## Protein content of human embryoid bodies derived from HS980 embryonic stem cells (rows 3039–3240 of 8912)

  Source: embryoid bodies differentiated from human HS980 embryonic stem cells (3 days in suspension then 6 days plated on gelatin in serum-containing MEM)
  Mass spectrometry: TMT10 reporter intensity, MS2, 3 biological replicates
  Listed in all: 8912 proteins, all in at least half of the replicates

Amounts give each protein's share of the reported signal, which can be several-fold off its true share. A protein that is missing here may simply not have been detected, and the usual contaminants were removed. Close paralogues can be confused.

  FBLN2 Fibulin-2; 83 ppm
  MAP4K3 Mitogen-activated protein kinase kinase kinase kinase 3; 83 ppm
  STRIP1 Striatin-interacting protein 1; 83 ppm
  NIP7 60S ribosome subunit biogenesis protein NIP7 homolog; 83 ppm
  MGST3 Glutathione S-transferase 3, mitochondrial; 83 ppm
  MICU1 Calcium uptake protein 1, mitochondrial; 82 ppm
  GALK1 Galactokinase; 82 ppm
  TRIM5 Tripartite motif-containing protein 5; 82 ppm
  CHMP1B Charged multivesicular body protein 1b; 82 ppm
  UBL4A Ubiquitin-like protein 4A; 82 ppm
  ME1 NADP-dependent malic enzyme; 82 ppm
  C7orf25 UPF0415 protein C7orf25; 82 ppm
  ABHD11 sn-1-specific diacylglycerol lipase ABHD11; 82 ppm
  PYCR2 Pyrroline-5-carboxylate reductase 2; 82 ppm
  CHMP5 Charged multivesicular body protein 5; 82 ppm
  CCBE1 Collagen and calcium-binding EGF domain-containing protein 1; 82 ppm
  NXN Nucleoredoxin; 82 ppm
  PARP14 Protein mono-ADP-ribosyltransferase PARP14; 82 ppm
  RPP30 Ribonuclease P protein subunit p30; 82 ppm
  CRIP1 Cysteine-rich protein 1; 82 ppm
  LEMD3 Inner nuclear membrane protein Man1; 82 ppm
  DBR1 Lariat debranching enzyme; 82 ppm
  STIM1 Stromal interaction molecule 1; 82 ppm
  NAV2 Neuron navigator 2; 82 ppm
  GMPR2 GMP reductase 2; 82 ppm
  TBCC Tubulin-specific chaperone C; 82 ppm
  DDAH2 Putative hydrolase DDAH2; 81 ppm
  CWF19L2 CWF19-like protein 2; 81 ppm
  SLC4A2 Anion exchange protein 2; 81 ppm
  PTER N-acetyltaurine hydrolase; 81 ppm
  AFAP1 Actin filament-associated protein 1; 81 ppm
  NELFA Negative elongation factor A; 81 ppm
  APLP2 Amyloid beta precursor like protein 2; 81 ppm
  TCIRG1 V-type proton ATPase 116 kDa subunit a 3; 81 ppm
  XRCC4 DNA repair protein XRCC4; 81 ppm
  RNPS1 RNA-binding protein with serine-rich domain 1; 81 ppm
  NFYC Nuclear transcription factor Y subunit gamma; 81 ppm
  YTHDC2 3'-5' RNA helicase YTHDC2; 81 ppm
  TACSTD2 Tumor-associated calcium signal transducer 2; 81 ppm
  EIF4E Eukaryotic translation initiation factor 4E; 81 ppm
  PHAX Phosphorylated adapter RNA export protein; 81 ppm
  ERCC5 DNA excision repair protein ERCC-5; 81 ppm
  BOP1 Ribosome biogenesis protein BOP1; 81 ppm
  NEXN Nexilin; 81 ppm
  HSD3B1 3 beta-hydroxysteroid dehydrogenase/Delta 5-->4-isomerase type 1; 81 ppm
  TTF2 Transcription termination factor 2; 81 ppm
  UBE2V2 Ubiquitin-conjugating enzyme E2 variant 2; 81 ppm
  ENPP1 Ectonucleotide pyrophosphatase/phosphodiesterase family member 1; 81 ppm
  WDR77 Methylosome protein WDR77; 81 ppm
  GSE1 Genetic suppressor element 1; 81 ppm
  UNC13B Protein unc-13 homolog B; 81 ppm
  PURA Transcriptional activator protein Pur-alpha; 81 ppm
  GALNT1 Polypeptide N-acetylgalactosaminyltransferase 1; 81 ppm
  SLC25A22 Mitochondrial glutamate carrier 1; 81 ppm
  POLR2H DNA-directed RNA polymerases I, II, and III subunit RPABC3; 81 ppm
  ATP6V1D V-type proton ATPase subunit D; 80 ppm
  HOOK2 Protein Hook homolog 2; 80 ppm
  DOCK5 Dedicator of cytokinesis protein 5; 80 ppm
  RPL27A Large ribosomal subunit protein uL15; 80 ppm
  SENP3 Sentrin-specific protease 3; 80 ppm
  CNOT11 CCR4-NOT transcription complex subunit 11; 80 ppm
  MTX1 Metaxin-1; 80 ppm
  ARHGEF10 Rho guanine nucleotide exchange factor 10; 80 ppm
  STK38 Serine/threonine-protein kinase 38; 80 ppm
  RPA3 Replication protein A 14 kDa subunit; 80 ppm
  ASCC1 Activating signal cointegrator 1 complex subunit 1; 80 ppm
  SNX17 Sorting nexin-17; 80 ppm
  MED14 Mediator of RNA polymerase II transcription subunit 14; 80 ppm
  ANAPC4 Anaphase-promoting complex subunit 4; 80 ppm
  SYNJ2 Synaptojanin-2; 80 ppm
  ITPA Inosine triphosphate pyrophosphatase; 80 ppm
  TAOK1 Serine/threonine-protein kinase TAO1; 80 ppm
  S100P Protein S100-P; 80 ppm
  GCDH Glutaryl-CoA dehydrogenase, mitochondrial; 80 ppm
  ILVBL 2-hydroxyacyl-CoA lyase 2; 80 ppm
  MOB3A MOB kinase activator 3A; 80 ppm
  KIF22 Kinesin-like protein KIF22; 80 ppm
  PGAM5 Serine/threonine-protein phosphatase PGAM5, mitochondrial; 80 ppm
  UTP25 U3 small nucleolar RNA-associated protein 25 homolog; 80 ppm
  MVB12A Multivesicular body subunit 12A; 80 ppm
  MYCBP c-Myc-binding protein; 80 ppm
  MAPRE2 Microtubule-associated protein RP/EB family member 2; 80 ppm
  COMMD3-BMI1 Polycomb complex protein BMI-1; 80 ppm
  SLC7A8 Large neutral amino acids transporter small subunit 2; 79 ppm
  PYCR1 Pyrroline-5-carboxylate reductase 1, mitochondrial; 79 ppm
  ATP6AP1 V-type proton ATPase subunit S1; 79 ppm
  SNX8 Sorting nexin-8; 79 ppm
  KIAA1671 Uncharacterized protein KIAA1671; 79 ppm
  NCBP2 Nuclear cap-binding protein subunit 2; 79 ppm
  TJAP1 Tight junction-associated protein 1; 79 ppm
  KDM5B Lysine-specific demethylase 5B; 79 ppm
  RBP1 Retinol-binding protein 1; 79 ppm
  EIF2D Eukaryotic translation initiation factor 2D; 79 ppm
  NUDT11 Diphosphoinositol polyphosphate phosphohydrolase 3-beta; 79 ppm
  TMX1 Thioredoxin-related transmembrane protein 1; 79 ppm
  POLR1C DNA-directed RNA polymerases I and III subunit RPAC1; 79 ppm
  UBE2Z Ubiquitin-conjugating enzyme E2 Z; 79 ppm
  MRPL14 Large ribosomal subunit protein uL14m; 79 ppm
  HELZ Probable helicase with zinc finger domain; 79 ppm
  SMC6 Structural maintenance of chromosomes protein 6; 79 ppm
  TRAPPC3 Trafficking protein particle complex subunit 3; 79 ppm
  NAA16 N-alpha-acetyltransferase 16, NatA auxiliary subunit; 79 ppm
  SPDL1 Protein Spindly; 79 ppm
  CDK9 Cyclin-dependent kinase 9; 79 ppm
  HARS2 Histidine--tRNA ligase, mitochondrial; 79 ppm
  TMED8 Protein TMED8; 79 ppm
  TRAPPC11 Trafficking protein particle complex subunit 11; 79 ppm
  COPS6 COP9 signalosome complex subunit 6; 79 ppm
  TSC2 Tuberin; 79 ppm
  PDE5A cGMP-specific 3',5'-cyclic phosphodiesterase; 78 ppm
  NOTCH3 Neurogenic locus notch homolog protein 3; 78 ppm
  NOP9 Nucleolar protein 9; 78 ppm
  SVEP1 Sushi, von Willebrand factor type A, EGF and pentraxin domain-containing protein 1; 78 ppm
  TMPPE Transmembrane protein with metallophosphoesterase domain; 78 ppm
  BCL2L13 Bcl-2-like protein 13; 78 ppm
  RNF2 E3 ubiquitin-protein ligase RING2; 78 ppm
  NF2 Merlin; 78 ppm
  GCA Grancalcin; 78 ppm
  MIOS GATOR2 complex protein MIOS; 78 ppm
  FAU Ubiquitin-like FUBI-ribosomal protein eS30 fusion protein; 78 ppm
  PCK2 Phosphoenolpyruvate carboxykinase [GTP], mitochondrial; 78 ppm
  ATOX1 Copper transport protein ATOX1; 78 ppm
  ZNF598 E3 ubiquitin-protein ligase ZNF598; 78 ppm
  PSMG1 Proteasome assembly chaperone 1; 78 ppm
  ITSN2 Intersectin-2; 78 ppm
  PRMT3 Protein arginine N-methyltransferase 3; 78 ppm
  AP3S1 AP-3 complex subunit sigma-1; 78 ppm
  CPSF4 Cleavage and polyadenylation specificity factor subunit 4; 78 ppm
  PEA15 Astrocytic phosphoprotein PEA-15; 78 ppm
  C1orf198 Uncharacterized protein C1orf198; 78 ppm
  GIT2 ARF GTPase-activating protein GIT2; 78 ppm
  PARG Poly(ADP-ribose) glycohydrolase; 78 ppm
  COL4A2 Collagen alpha-2(IV) chain; 78 ppm
  MAVS Mitochondrial antiviral-signaling protein; 78 ppm
  NPC1 NPC intracellular cholesterol transporter 1; 78 ppm
  ERBB2 Receptor tyrosine-protein kinase erbB-2; 78 ppm
  NOP53 Ribosome biogenesis protein NOP53; 78 ppm
  NRK Nik-related protein kinase; 77 ppm
  PKD2 Polycystin-2; 77 ppm
  ASPSCR1 Tether containing UBX domain for GLUT4; 77 ppm
  TP53RK EKC/KEOPS complex subunit TP53RK; 77 ppm
  VPS37A Vacuolar protein sorting-associated protein 37A; 77 ppm
  RIOK1 Serine/threonine-protein kinase RIO1; 77 ppm
  SERPINB8 Serpin B8; 77 ppm
  CDH2 Cadherin-2; 77 ppm
  TIA1 Cytotoxic granule associated RNA binding protein TIA1; 77 ppm
  TCF7L2 Transcription factor 7-like 2; 77 ppm
  SERPING1 Plasma protease C1 inhibitor; 77 ppm
  MORF4L2 Mortality factor 4-like protein 2; 77 ppm
  CPT1A Carnitine O-palmitoyltransferase 1, liver isoform; 77 ppm
  ACSF3 Malonate--CoA ligase ACSF3, mitochondrial; 77 ppm
  EDC3 Enhancer of mRNA-decapping protein 3; 77 ppm
  C9orf78 Splicing factor C9orf78; 77 ppm
  DPH5 Diphthine methyl ester synthase; 77 ppm
  CLDN6 Claudin-6; 77 ppm
  ROBO1 Roundabout homolog 1; 77 ppm
  HSBP1 Heat shock factor-binding protein 1; 77 ppm
  WNK3 Serine/threonine-protein kinase WNK3; 77 ppm
  PBX1 Pre-B-cell leukemia transcription factor 1; 77 ppm
  DNAJB6 DnaJ homolog subfamily B member 6; 77 ppm
  PHF2 Lysine-specific demethylase PHF2; 77 ppm
  NSD2 Histone-lysine N-methyltransferase NSD2; 77 ppm
  ATP6AP2 Renin receptor; 77 ppm
  MBOAT7 Membrane-bound acylglycerophosphatidylinositol O-acyltransferase MBOAT7; 77 ppm
  MTHFS 5-formyltetrahydrofolate cyclo-ligase; 76 ppm
  MCAM Cell surface glycoprotein MUC18; 76 ppm
  HSPA4L Heat shock 70 kDa protein 4L; 76 ppm
  AMOT Angiomotin; 76 ppm
  RSRC2 Arginine/serine-rich coiled-coil protein 2; 76 ppm
  TFE3 Transcription factor E3; 76 ppm
  PEX19/DCAF8 Peroxisomal biogenesis factor 19; 76 ppm
  CANT1 Soluble calcium-activated nucleotidase 1; 76 ppm
  PIH1D1 PIH1 domain-containing protein 1; 76 ppm
  CPE Carboxypeptidase E; 76 ppm
  TUT4 Terminal uridylyltransferase 4; 76 ppm
  PAXX Protein PAXX; 76 ppm
  HEATR5A HEAT repeat-containing protein 5A; 76 ppm
  GCLC Glutamate--cysteine ligase catalytic subunit; 76 ppm
  METTL16 RNA N(6)-adenosine-methyltransferase METTL16; 76 ppm
  TMEM43 Transmembrane protein 43; 76 ppm
  PRPF38A Pre-mRNA-splicing factor 38A; 76 ppm
  NCAPG2 Condensin-2 complex subunit G2; 76 ppm
  MIS18BP1 Mis18-binding protein 1; 76 ppm
  ARHGEF12 Rho guanine nucleotide exchange factor 12; 76 ppm
  INTS2 Integrator complex subunit 2; 76 ppm
  KIAA1143 Uncharacterized protein KIAA1143; 76 ppm
  TMEM209 Transmembrane protein 209; 76 ppm
  BRD7 Bromodomain-containing protein 7; 76 ppm
  SDE2 Splicing regulator SDE2; 76 ppm
  SSBP1 Single-stranded DNA-binding protein, mitochondrial; 76 ppm
  FXR2 RNA-binding protein FXR2; 76 ppm
  NUB1 NEDD8 ultimate buster 1; 76 ppm
  HSF1 Heat shock factor protein 1; 76 ppm
  RNF113A E3 ubiquitin-protein ligase RNF113A; 76 ppm
  SSH3 Protein phosphatase Slingshot homolog 3; 76 ppm
  RPRD1A Regulation of nuclear pre-mRNA domain-containing protein 1A; 75 ppm
  NDRG3 Protein NDRG3; 75 ppm
  ARMC6 Armadillo repeat-containing protein 6; 75 ppm
  ACBD5 Acyl-CoA-binding domain-containing protein 5; 75 ppm
  EFR3A Protein EFR3 homolog A; 75 ppm
  PDPK1/PDPK2P 3-phosphoinositide-dependent protein kinase 1; 75 ppm
  AKT1 RAC-alpha serine/threonine-protein kinase; 75 ppm